**Cysteine-rich secretory protein 2 (Crisp2), Rattus norvegicus [O88205]**

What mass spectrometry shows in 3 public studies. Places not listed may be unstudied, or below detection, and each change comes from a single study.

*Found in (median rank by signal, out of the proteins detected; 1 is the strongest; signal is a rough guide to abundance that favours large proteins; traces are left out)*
• spermatids: #680 of 4200 (1 study)
• spermatocytes: #1100 of 4300 (1 study)
• testis: #1400 of 4400 (2 studies, 1300 to 1400)

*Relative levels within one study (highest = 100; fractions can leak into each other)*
• testis 100

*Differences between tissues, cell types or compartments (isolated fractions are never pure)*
• testis vs kidney [Rattus norvegicus]: quantified only in testis (n=4)